**Histone H2A (MGAL_10B000810) in Mytilus galloprovincialis**

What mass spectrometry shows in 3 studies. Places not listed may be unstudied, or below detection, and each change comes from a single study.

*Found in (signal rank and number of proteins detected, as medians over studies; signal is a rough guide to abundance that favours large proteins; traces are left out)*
gill	rank 62 of 3600 (1 study)
hemocytes	rank 270 of 1100 (1 study)
oocytes	rank 610 of 2700 (1 study)